## VPS72 Transcription factor-like 1, Gallus gallus

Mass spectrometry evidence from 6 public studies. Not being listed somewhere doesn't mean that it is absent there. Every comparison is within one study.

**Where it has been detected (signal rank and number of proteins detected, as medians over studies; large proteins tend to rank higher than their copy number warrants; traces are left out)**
- DT40 cells [no. 2800 of 6100 (1 study)]
- chondrogenic micromass culture [no. 3600 of 5900 (1 study)]
- bursa of Fabricius (Gallus gallus with Reticuloendotheliosis virus) [no. 3600 of 5600 (1 study)]
- midbrain [no. 3800 of 5800 (1 study)]

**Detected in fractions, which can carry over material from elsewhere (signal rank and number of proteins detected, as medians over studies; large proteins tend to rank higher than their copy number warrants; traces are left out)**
- DT40 cells, chromatin [no. 1400 of 5700 (1 study)]

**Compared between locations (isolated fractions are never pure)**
- Gallus gallus embryo cells; migrasomes (collagen) vs cell body: 2.9x lower (n=3)
- Gallus gallus embryo cells; migrasomes (trypsin) vs cell body: 2.9x lower (n=2)